**Selenoprotein N (I79_019013), Cricetulus griseus**

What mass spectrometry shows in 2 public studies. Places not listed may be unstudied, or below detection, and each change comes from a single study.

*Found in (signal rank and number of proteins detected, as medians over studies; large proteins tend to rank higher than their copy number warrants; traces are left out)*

- CHO-K1GS cells — #2300 of 4700 (1 study)
- CHO-K1 cells — #3600 of 5500 (1 study)

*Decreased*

- non-antibody-producing CHO-K1GS cells grown in shake-flask culture | stationary phase (168 h) vs exponential growth phase (96 h) | 1.7x (n=4)